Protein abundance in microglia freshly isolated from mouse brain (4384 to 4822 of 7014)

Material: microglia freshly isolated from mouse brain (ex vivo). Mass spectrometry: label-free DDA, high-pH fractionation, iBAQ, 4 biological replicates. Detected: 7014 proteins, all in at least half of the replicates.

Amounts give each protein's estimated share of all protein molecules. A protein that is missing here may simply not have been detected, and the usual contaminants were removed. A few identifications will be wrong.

gene	amount (ppm)
Bcas1	3
Ggct	3
Stab1	3
App	3
Araf	3
Cep41	3
Gcfc2	3
Fbxo11	3
Zfc3h1	3
Pld1	3
Ssbp2	3
Q3TEI4	3
Ubap2	3
Lin54	3
Mlxipl	3
Ccdc88b	3
Msl2	3
Ppp4r3b	3
Tfdp1	3
Mark3	3
Bckdk	3
Skic3	3
Casp2	3
Taf11	3
Zhx2	3
Ube4a	3
Cdkal1	3
Rif1	3
Rras2	3
Man2a2	3
Syvn1	3
Slc30a5	3
Slc36a1	3
Uba52	3
Acss2	3
Isoc2b	3
Myh10	3
St6galnac4	3
Mfn1	3
Coil	2.9
Upf3b	2.9
Tut7	2.9
Cfap418	2.9
Nol12	2.9
Numbl	2.9
Syn2	2.9
Atp2b3	2.9
Bloc1s4	2.9
Smc1b	2.9
Tmem219	2.9
Esrra	2.9
Cdc27	2.9
Hgsnat	2.9
Vps37c	2.9
Nol10	2.9
Polr3a	2.9
Zdhhc13	2.9
Palm	2.9
Synrg	2.9
Helb	2.9
Tpcn1	2.9
Ubn1	2.9
Rasgrp3	2.9
Rbis	2.9
Dok3	2.9
Tpmt	2.9
Smpd1	2.9
Polr1a	2.9
Ftsj1	2.9
Q3U6N9	2.9
Pcm1	2.9
Upk1b	2.8
Znf346	2.8
Fchsd2	2.8
Polr1b	2.8
Strn4	2.8
Sgk3	2.8
Fbh1	2.8
Lrmda	2.8
Gxylt1	2.8
Cpeb2	2.8
Acbd6	2.8
Stambpl1	2.8
Q8BGC1	2.8
Med11	2.8
Bckdhb	2.8
Morf4l2	2.8
Ctso	2.8
Polr3h	2.8
Lig1	2.8
Rnf126	2.8
Mpg	2.8
Litaf	2.8
Slc38a7	2.8
Rbpms	2.8
Acad10	2.8
Myo1d	2.8
Nectin4	2.8
Zkscan3	2.8
Smc6	2.8
Taf6l	2.8
Top3b	2.8
Pgs1	2.8
Ankhd1	2.8
E2f3	2.8
Fuca2	2.8
Tbc1d24	2.8
Gtf2h3	2.7
Ino80e	2.7
Cant1	2.7
Elavl4/Elavl2	2.7
Lgalsl	2.7
Znf146	2.7
Rpp14	2.7
Ctnnb1	2.7
Nenf	2.7
Timm22	2.7
Ppm1l	2.7
Pbxip1	2.7
Ogfod1	2.7
Rhot2	2.7
Junb	2.7
Atl2	2.7
Zc3h7b	2.7
Arhgap18	2.7
Flot2	2.7
Aftph	2.7
Tm2d2	2.7
Rab4a	2.7
Ncoa6	2.7
LRWD1	2.7
Zmym3	2.7
Sharpin	2.7
Pan3	2.7
Cct6b	2.7
Abhd3	2.7
Yes1	2.7
Slc25a36	2.7
Zbtb1	2.7
Gdpgp1	2.7
Kif3a	2.6
Znf451	2.6
Znf280c	2.6
Xpa	2.6
Rnf121	2.6
Uvssa	2.6
Znf428	2.6
Rasa3	2.6
Dap	2.6
Zyg11b	2.6
Foxp1	2.6
Rhbdd1	2.6
Fcgrt	2.6
Edil3	2.6
Ube3c	2.6
Acsf3	2.6
Zdhhc17	2.6
Exoc6b	2.6
Rnf123	2.6
Cdc34	2.6
Eif5a2	2.6
Sh3pxd2a	2.6
Rab29	2.6
Med12	2.6
Lsm10	2.6
Cdc42se1	2.6
Fads2	2.6
Ptdss1	2.6
Lag3	2.6
Polr3e	2.6
Tlr13	2.6
Zhx3	2.6
Usp15	2.6
Dus2	2.6
Pdzd8	2.6
Pik3cd	2.6
Slc6a9	2.6
Terf1	2.6
Fyco1	2.6
Adat2	2.6
Skic2	2.6
Ngp	2.6
Smarcad1	2.6
Calml4	2.5
Dock7	2.5
Carnmt1	2.5
Rbmx2	2.5
Gnb5	2.5
Ctdnep1	2.5
Galnt10	2.5
Tmem144	2.5
Tsen54	2.5
Rbsn	2.5
Snx29	2.5
Mdm1	2.5
Mib2	2.5
Cog6	2.5
Tgfbrap1	2.5
Dhx36	2.5
Kifbp	2.5
B4galt1	2.5
Nudt7	2.5
Tfpt	2.5
Pdpk1	2.5
Inppl1	2.5
Trim32	2.5
Srpk2	2.5
Llgl1	2.5
Sbf1	2.5
Bckdha	2.5
Shoc2	2.5
Daxx	2.5
Usp25	2.5
Fntb	2.5
Cnot11	2.5
Ubr1	2.5
Taf9b	2.5
Manba	2.5
Prkdc	2.5
Pdlim1	2.5
Map4k4	2.5
Ppp1r9a	2.5
Ptpn9	2.5
Sipa1l2	2.5
Akt1s1	2.5
Cnot7	2.5
Nsd1	2.5
Znf281	2.5
Vwa8	2.5
Rfxap	2.5
Map2k3	2.5
Cand2	2.5
Ccm2	2.5
Scrn1	2.5
Q9CYI0	2.5
Dsp	2.5
Parg	2.4
Lancl2	2.4
Znf703	2.4
Fam193b	2.4
Gstt2	2.4
Pex13	2.4
Slc25a25	2.4
Ccnl1	2.4
Hsd11b1	2.4
Kyat1	2.4
Ggcx	2.4
Xpnpep3	2.4
Zbtb11	2.4
Chd1l	2.4
Usp47	2.4
Them4	2.4
Smpdl3a	2.4
Tmem128	2.4
Kdm2b	2.4
Clasp1	2.4
Itpr3	2.4
Obsl1	2.4
Fam210b	2.4
Ca14	2.4
Ttf1	2.4
Gpr180	2.4
Znf865	2.4
G6pc3	2.4
Elk3	2.4
Coro2a	2.4
Rnpc3	2.4
Ddx10	2.4
Unc13d	2.4
Cln3	2.4
Setd7	2.4
Parva	2.4
Cbx6	2.4
Aldh1l2	2.4
Crtc1	2.4
Clptm1l	2.4
Nuak1	2.4
Plekha1	2.4
Cog3	2.4
Cdk12	2.4
Wars2	2.4
Reep4	2.4
Rft1	2.4
Tab1	2.3
L2hgdh	2.3
Ngly1	2.3
Itsn2	2.3
Icmt	2.3
Slc25a17	2.3
Mblac1	2.3
Ercc5	2.3
Mfn2	2.3
Hs2st1	2.3
Ddx49	2.3
Tbc1d10b	2.3
Mtmr3	2.3
Traf3ip3	2.3
Capn3	2.3
Mtmr1	2.3
Amacr	2.3
Dnajb14	2.3
Fbxo4	2.3
Eif4ebp2	2.3
Tmtc3	2.3
Wdr76	2.3
Exoc6	2.3
Bscl2	2.3
Ankrd40	2.3
Lair1	2.3
Mzt2	2.3
Znfx1	2.3
Pik3r6	2.3
Rrp36	2.3
Itprid2	2.3
Pik3cb	2.3
Kifc3	2.3
Sco1	2.3
Agpat2	2.3
Slc38a3	2.3
Polr3d	2.3
Limk1	2.3
Slc35a1	2.3
Arrdc1	2.3
Abcg1	2.3
Tgs1	2.3
Ifi211	2.3
Hspbap1	2.3
Znf467	2.3
Uap1	2.3
Gpatch1	2.3
Ccdc174	2.3
Maf1	2.3
Mtrfr	2.3
Prpf40b	2.3
Rgs19	2.3
Hmgcs2	2.3
Mad2l1bp	2.2
Heca	2.2
Bicral	2.2
Nudt18	2.2
Lsg1	2.2
Ppp1r35	2.2
Ccnh	2.2
Kbtbd2	2.2
Disc1	2.2
Nt5c3a	2.2
Gna12	2.2
Trim21	2.2
Hcfc2	2.2
Ntaq1	2.2
Pi4kb	2.2
Pwwp2a	2.2
Manea	2.2
Tor1a	2.2
Vamp5	2.2
Dcaf1	2.2
Lat2	2.2
Fgf1	2.2
Cnot4	2.2
Ephx2	2.2
Nipa1	2.2
Kcmf1	2.2
Serpini1	2.2
Eef1akmt2	2.2
Ccdc117	2.2
Fbxo2	2.2
Kmt2b	2.2
Trappc9	2.2
Pdlim3	2.2
Tmem260	2.2
Pde4dip	2.2
Mcpt4	2.2
Evi2a	2.2
Mfsd5	2.2
Inmt	2.2
Atp2b2	2.2
Thnsl2	2.2
S100b	2.2
Elk4	2.2
Ogfod3	2.2
Hdac6	2.2
Ttc5	2.2
Znf280d	2.2
Dhx57	2.1
Spen	2.1
Tmub2	2.1
Map2k7	2.1
Fbxw11	2.1
Heatr5b	2.1
Kdm6a	2.1
Hspa12a	2.1
Mib1	2.1
Pwwp3a	2.1
Dpp8	2.1
Sdhaf1	2.1
Cpeb4	2.1
Tbrg1	2.1
Znf524	2.1
Gigyf2	2.1
Map3k2	2.1
Cavin3	2.1
Rnf141	2.1
Pros1	2.1
Psen1	2.1
Tlk1	2.1
Cyp4v2	2.1
Xlr	2.1
Ccnl2	2.1
Cnot8	2.1
Pgap1	2.1
Aggf1	2.1
Slc30a6	2.1
Rbm45	2.1
Ugt8	2.1
Mtmr2	2.1
Map1b	2.1
Nf1	2.1
Leng1	2.1
Nrde2	2.1
Cog8	2.1
Abcb6	2.1
Zfp90	2.1
Bbx	2.1
Pnpla8	2.1
Brat1	2.1
Taok1	2.1
Dnajb2	2.1
Rnf25	2.1
Hdac10	2
Ino80	2
Tnrc6b	2
Calhm2	2
Specc1l	2
Ikzf3	2
Adarb1	2
Sdad1	2
Aff4	2
Zbtb14	2
Tmem63b	2